# Sus scrofa BPI fold containing family B member 1 (BPIFB1)

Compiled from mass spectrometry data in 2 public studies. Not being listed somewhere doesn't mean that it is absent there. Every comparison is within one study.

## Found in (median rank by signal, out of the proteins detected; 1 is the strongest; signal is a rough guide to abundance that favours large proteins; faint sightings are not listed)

vocal fold — no. 15 of 1600 (1 study)
stomach fundus — no. 73 of 2400 (1 study)
stomach pylorus — no. 430 of 3000 (1 study)
proximal colon — no. 770 of 3500 (1 study)
cecum — no. 2000 of 3500 (1 study)

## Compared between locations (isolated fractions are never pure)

gastrointestinal mucus of adult pig; jejunum vs proximal colon: 1.6× lower (n=3)